**Propionylglutamine**

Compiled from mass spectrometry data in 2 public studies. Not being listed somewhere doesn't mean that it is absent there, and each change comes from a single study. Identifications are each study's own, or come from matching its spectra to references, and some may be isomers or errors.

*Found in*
feces (Homo sapiens)  1 study
feces (microbial community with Homo sapiens)  1 study

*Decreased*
week 4 vs week 1 after diagnosis, in stool of people with primary Clostridioides difficile infection: 1.6-fold (n=36)